# Nbeal2 – Neurobeachin-like protein 2, Mus musculus

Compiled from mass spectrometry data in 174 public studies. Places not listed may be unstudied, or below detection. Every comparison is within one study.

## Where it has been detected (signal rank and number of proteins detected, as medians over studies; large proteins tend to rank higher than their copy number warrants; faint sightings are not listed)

  blood myeloid cells	no. 700 of 6000 (1 study)
  lung neutrophils	no. 640 of 4000 (2 studies, 300 to 990)
  cytotoxic T cells	no. 890 of 6600 (5 studies, 780 to 1000)
  blood basophils	no. 770 of 3700 (1 study)
  natural killer cells	no. 950 of 4600 (1 study)
  bone marrow	no. 1200 of 6200 (3 studies, 900 to 2300)
  bone marrow neutrophils	no. 980 of 4000 (3 studies, 240 to 1500)
  AML cells	no. 1200 of 5600 (1 study)
  blood progenitor cells	no. 1500 of 8300 (1 study)
  peritoneal mast cells	no. 1100 of 4700 (1 study)
  induced regulatory T cells	no. 1100 of 3800 (1 study)
  tear fluid	no. 670 of 1300 (2 studies, 570 to 780)
  Ba/F3 cells	no. 1500 of 4900 (3 studies, 840 to 1500)
  peritoneal exudate cells	no. 1400 of 4700 (1 study)
  peritoneal macrophages	no. 1800 of 6800 (1 study)
  Th17 cells	no. 1700 of 6000 (1 study)
  preosteoclasts	no. 1700 of 5600 (1 study)
  Th2 cells	no. 2000 of 7200 (2 studies, 880 to 3100)
  proximal colon	no. 1800 of 5900 (1 study)
  activated CD4+ T cells	no. 1600 of 4600 (2 studies, 1500 to 1700)
  distal colon	no. 1800 of 6000 (1 study)
  iKras PDAC cells	no. 1700 of 5100 (1 study)
  CD8+ T cells	no. 2000 of 6600 (13 studies, middle half 1800 to 2200)
  mast cells	no. 2000 of 6600 (1 study)
  γδT17 cells	no. 2000 of 6100 (1 study)
  colon epithelial cells	no. 2000 of 5800 (4 studies, 1100 to 3100)
  activated splenocytes	no. 1800 of 5000 (1 study)
  lineage-negative bone marrow cells	no. 1700 of 4000 (1 study)
  Hoxb8-derived neutrophils	no. 1600 of 3900 (1 study)
  B cells	no. 2200 of 7000 (2 studies, 1900 to 2500)
  monocytic MDSCs	no. 1200 of 1900 (1 study)
  fetal liver HSPCs	no. 1700 of 3800 (1 study)
  gastric epithelial cells	no. 1800 of 4400 (1 study)
  T-cell blasts	no. 1800 of 4100 (1 study)
  bone marrow-derived macrophages	no. 2200 of 6200 (7 studies, 970 to 3700)
  bone marrow inflammatory monocytes	no. 2300 of 6700 (1 study)
  spinal cord macrophages	no. 2600 of 8400 (1 study)
  CD4+ T cells	no. 2500 of 7100 (7 studies, 1600 to 4300)
  immortalized bone marrow-derived macrophages	no. 2100 of 5100 (1 study)
  synovial fluid	no. 1300 of 2000 (1 study)
  forearm bone	no. 2400 of 6400 (1 study)
  AML12 cells	no. 2000 of 4100 (3 studies, 1600 to 2300)
  calvaria	no. 2100 of 4600 (1 study)
  T cells	no. 2500 of 6100 (3 studies, 2400 to 3300)
  bone marrow-derived dendritic cells	no. 1800 of 3200 (1 study)
  ileum	no. 2500 of 6100 (1 study)
  pelvis	no. 2600 of 6100 (1 study)
  saliva	no. 1700 of 2700 (1 study)
  N9 microglia	no. 2800 of 6300 (1 study)
  spleen T cells	no. 2000 of 3300 (1 study)
  intestinal organoids	no. 2400 of 4600 (1 study)
  liver endothelial cells	no. 2300 of 4100 (1 study)
  femur	no. 2800 of 6200 (1 study)
  pancreatic cancer cells	no. 3000 of 7100 (1 study)
  naive CD4+ T cells	no. 2300 of 4200 (2 studies, 2200 to 2400)
  MutuDC cells	no. 2900 of 6400 (1 study)
  lung adenocarcinoma cells	no. 2700 of 5500 (1 study)
  bone marrow monocytes	no. 2300 of 4100 (1 study)
  lung	no. 2900 of 6600 (8 studies, middle half 2300 to 4400)
  small cell lung cancer cells	no. 2800 of 5700 (1 study)
  glomeruli	no. 3800 of 9700 (1 study)
  cortical GFP-negative cells	no. 2200 of 3200 (1 study)
  J774A.1 cells	no. 3000 of 5900 (1 study)
  spleen	no. 3600 of 8100 (7 studies, 780 to 6300)
  liver sinusoidal endothelial cells	no. 3200 of 6500 (1 study)
  leukemia stem cells	no. 3100 of 6100 (2 studies, 2100 to 4200)
  Hoxb8-derived macrophages	no. 2700 of 4300 (1 study)
  paw skin	no. 3500 of 6900 (2 studies, 3100 to 3900)
  naive CD8+ T cells	no. 2900 of 4700 (2 studies, 2700 to 3100)
  Paneth cells	no. 2900 of 4600 (1 study)
  lymph node T cells	no. 3600 of 7000 (1 study)
  colon epithelium (Mus musculus with Citrobacter rodentium)	no. 3400 of 6300 (1 study)
  stomach	no. 3800 of 7700 (3 studies, 3400 to 5700)
  Paneth cells (Mus musculus with Salmonella enterica)	no. 3000 of 4600 (1 study)
  pancreatic epithelial cells	no. 3300 of 5400 (1 study)
  BV-2 cells	no. 3800 of 7100 (2 studies, 2200 to 5400)
  MIN6 cells	no. 4100 of 8300 (1 study)
  colon	no. 3900 of 7500 (5 studies, 2000 to 5700)
  kidney	no. 3600 of 6300 (8 studies, middle half 2900 to 3900)
  hematopoietic progenitor cells	no. 3700 of 6600 (1 study)
  thymus	no. 4100 of 7900 (2 studies, 3900 to 4400)
  Hoxb8 progenitor cells	no. 3200 of 4800 (1 study)
  liver	no. 4300 of 7400 (11 studies, middle half 3600 to 4500)
  mIMCD3 cells	no. 3700 of 5400 (1 study)
  pancreatic islets	no. 4800 of 8500 (2 studies, 3700 to 5900)
  IMG microglial cells	no. 4600 of 7700 (2 studies, 4200 to 4900)
  NSC-34 cells	no. 4300 of 6300 (1 study)
  microglia	no. 4600 of 7400 (1 study)
  small intestine	no. 4500 of 6900 (1 study)
  intestinal epithelial cells	no. 4700 of 7300 (1 study)
  round spermatids	no. 4700 of 7000 (1 study)
  B16-F10 cells	no. 4800 of 7400 (1 study)
  kidney glomerulus	no. 5300 of 8800 (1 study)
  cultured microglia	no. 4800 of 7000 (1 study)
  spermatocytes	no. 4800 of 7000 (1 study)
  large intestine	no. 4900 of 7300 (1 study)
  hepatoma cells	no. 5400 of 8600 (1 study)
  embryonic stem cells	no. 5000 of 7200 (3 studies, 490 to 5500)
  pancreas	no. 5300 of 7900 (1 study)
  visceral adipose tissue	no. 5800 of 8700 (1 study)
  subcutaneous adipose tissue	no. 5900 of 8700 (1 study)

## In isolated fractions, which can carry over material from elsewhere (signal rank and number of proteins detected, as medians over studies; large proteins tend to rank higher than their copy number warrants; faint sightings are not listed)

  bone marrow, cytoplasm	no. 1500 of 8000 (1 study)
  bone marrow neutrophils, neutrophil extracellular traps	no. 1300 of 4600 (1 study)
  bone marrow, membranes	no. 2200 of 8500 (1 study)

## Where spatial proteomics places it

  cytoplasm	liver

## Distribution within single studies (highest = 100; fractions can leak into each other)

  kidney 100, liver 78, brain 43
  bone marrow 100, stomach 62, spleen 55, lung 42, down to kidney 22
  dorsal spinal cord 100, paw skin 71

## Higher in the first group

  primary B cells from mouse lymph nodes, activated in culture | LPS + IL-4 stimulation vs naive | 2.9-fold (n=3)
  CD19+ B cells sorted from lymph nodes of adult C57BL/6 mice | LPS and IL-4 (24 h) vs naive | 2.3-fold (n=3)
  mouse embryonic fibroblasts and early iPSC colonies during reprogramming with Yamanaka factors | day 3 vs day 0 of reprogramming, wild-type | quantified only in WT day 3 (n=3)
  mouse EPP2 pancreatic cancer cells with doxycycline-induced Cas9 | Ctu1 knockout vs control, both with 50 nM rapamycin | 3.7-fold (n=5)
  mouse EPP2 pancreatic cancer cells with doxycycline-induced Cas9 | Elp3 knockout vs control, both with 50 nM rapamycin | 3-fold (n=5)
  medium conditioned for 24 h by gonadal white adipose tissue adipocytes from high-fat-diet-fed mice | medium from Atg7 knockout adipocytes vs medium from wild type adipocytes, both on high-fat diet | 2.3-fold (n=4)
  neutrophils differentiated from mouse Hoxb8 cells for 4 days vs mouse Hoxb8 cell-derived progenitors, before differentiation | day 4 neutrophils vs day 0 progenitors, control cells | 3.5-fold (n=3)
  kidney of adult male C57Bl6 mice | 30% caloric restriction vs ad libitum feeding, both with vehicle | quantified only in restriction + vehicle (n=5)
  kidney of C57BL/6J mice | 4 weeks vs 1 week of age | 2.5-fold (n=10)
  acutely isolated (CD11b MACS) microglia from mice | Cln3Δex7/8 homozygous vs control, at 3 months of age | 1.6-fold (n=5)
  pancreas of mice | cerulein-induced acute pancreatitis vs sham | 1.7-fold (n=6)
  right ventricle of mice | Pkp2 conditional knockout vs control | 1.3-fold (n=5)
  back skin of adult mice | imiquimod with vehicle gel vs vehicle gel only | 2.2-fold (n=6)
  spleen of C57BL/6J mice | 4 weeks vs 1 week of age | 1.8-fold (n=10)
  flow-sorted splenic CD4+ T cells from Plasmodium chabaudi-infected mice at day 6 of infection | activated (CD11a-positive) vs control (CD11a-negative) CD4+ T cells, in wild-type mice | quantified only in WT activated (n=3)
  flow-sorted splenic CD4+ T cells from Plasmodium chabaudi-infected mice at day 6 of infection | activated (CD11a-positive) vs control (CD11a-negative) CD4+ T cells, in P2rx7 knockout mice | quantified only in P2rx7-/- activated (n=3)

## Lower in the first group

  splenic B cells from Cd23-cre mice activated for 24 h on CD40L-expressing feeder cells with IL-4 | Eif4a1 knockout vs wild type | 4.9-fold (n=3)
  primary B cells from mouse lymph nodes, activated in culture | rapamycin vs no rapamycin, both with anti-IgM + anti-CD40 + IL-4 | 2.9-fold (n=3)
  primary B cells from mouse lymph nodes | MYCi361 vs untreated, both activated | 2.9-fold (n=3)
  B cells purified from lymph nodes of adult C57BL/6 mice | anti-CD40 (40 h) vs naive | 5.1-fold (n=3)
  C2C12 mouse myotubes | T-cadherin siRNA vs control siRNA | 1.7-fold (n=4)
  EpCAM+ colonic epithelial cells sorted from distal colon of C57BL/6 mice | CRM12 C. rodentium-attached cells (6 dpi) vs uninfected | 1.5-fold (n=3)
  mouse embryonic fibroblasts and early iPSC colonies during reprogramming with Yamanaka factors | CYLD-deficient vs wild-type, day 3 of reprogramming | 1.9-fold (n=3)
  mouse embryonic fibroblasts and early iPSC colonies during reprogramming with Yamanaka factors | CYLD-deficient vs wild-type, day 4 of reprogramming | 1.8-fold (n=3)
  46C mouse embryonic stem cells | 2i + LIF medium vs serum + LIF medium | 1.8-fold (n=2)
  mini-gut organoids grown from mouse Lgr5+ intestinal stem cells in Matrigel | differentiated enterocyte-like state (Wnt inhibition with IWP-2) vs crypt-like state (Wnt stimulation with CHIR99021) | 1.8-fold (n=3)
  mini-gut organoids grown in Matrigel from mouse Lgr5+ intestinal stem cells | differentiated (Wnt inhibition, IWP-2) vs crypt-like (Wnt stimulation, CHIR99021) | 1.8-fold (n=3)
  MutuDC dendritic cell line from mouse | CpG vs mock | 1.7-fold (n=3)
  sorted male germ cells from mouse testis | zygotene vs leptotene spermatocytes | 1.8-fold (n=3)

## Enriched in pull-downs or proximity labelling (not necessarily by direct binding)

  Strep-Tactin pull-downs from short-term expanded primary CD4+ T cells of mice | CD5-OST pull-down vs wild-type control pull-down, anti-CD3 and anti-CD4 stimulation for 30 s | quantified only in CD5 30 s (n=3)
  Strep-Tactin pull-downs from short-term expanded primary CD4+ T cells of mice | CD5-OST pull-down vs wild-type control pull-down, anti-CD3 and anti-CD4 stimulation for 120 s | quantified only in CD5 120 s (n=3)
  Strep-Tactin pull-downs from short-term expanded primary CD4+ T cells of mice | CD5-OST pull-down vs wild-type control pull-down, anti-CD3 and anti-CD4 stimulation for 300 s | quantified only in CD5 300 s (n=3)

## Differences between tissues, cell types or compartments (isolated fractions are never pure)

  Mus musculus | GFP-positive interneurons vs GFP-negative cells, both from sham mice | 5.2-fold higher (n=6)
  Mus musculus | dorsal spinal cord vs dorsal root ganglia | quantified only in Spinal cord (n=6)
  Mus musculus | kidney vs brain | 2.3-fold higher (n=2)
  Mus musculus nuclear extract | kidney vs liver, ZT4 | 1.6-fold lower (n=3)
  Mus musculus | liver vs brain | 1.8-fold higher (n=2)
  Mus musculus nuclear extract | lung vs liver, ZT7 | 1.7-fold higher (n=3)
  Mus musculus T-cell blasts | TIS vs parental cell lysate | 2-fold lower (n=3)
  Mus musculus T-cell blasts | exosomes vs parental cell lysate | 6.7-fold lower (n=3)
  Mus musculus T-cell blasts | exosomes vs parental cell lysate | 3.3-fold lower (n=3)

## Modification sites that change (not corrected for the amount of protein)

  S1296 phosphorylation (Q6ZQA0): mouse Ba/F3 pro-B cells expressing JAK2 V617F | Ybx1 shRNA knockdown vs non-targeting shRNA | quantified only in Ybx1 knockdown (n=4)
  S2727 phosphorylation (Q6ZQA0): mouse Ba/F3 pro-B cells expressing JAK2 | EPO vs untreated, wild-type JAK2 | 1.9-fold higher (n=4)
  S2727 phosphorylation (Q6ZQA0): mouse Ba/F3 pro-B cells expressing JAK2 | ruxolitinib and EPO vs EPO alone, wild-type JAK2 | 5.4-fold lower (n=4)
  S2727 phosphorylation (Q6ZQA0): mouse Ba/F3 pro-B cells expressing JAK2 V617F | Ybx1 shRNA knockdown vs non-targeting shRNA | 1.7-fold lower (n=4)
  S2730 phosphorylation (Q6ZQA0): mouse Ba/F3 pro-B cells expressing JAK2 | ruxolitinib and EPO vs EPO alone, wild-type JAK2 | 4.6-fold lower (n=4)
  T1855 phosphorylation (Q6ZQA0): mouse Ba/F3 cells expressing FLT3-ITD with the insertion in the juxtamembrane domain | quizartinib (24 h) vs untreated | 2.4-fold lower (n=4)
  T1855 phosphorylation (Q6ZQA0): mouse Ba/F3 cells expressing FLT3-ITD with the insertion in the tyrosine kinase domain | quizartinib (24 h) vs untreated | 2.6-fold lower (n=4)
  T1855 phosphorylation (Q6ZQA0): mouse NMuMG mammary epithelial cells stably expressing the indicated construct | full-length Fgfr2 overexpression vs GFP | 1.9-fold lower (n=4)
  T1855 phosphorylation (Q6ZQA0): mouse NMuMG mammary epithelial cells stably expressing the indicated construct | Fgfr2 lacking exon 18 overexpression vs GFP | 2.1-fold lower (n=4)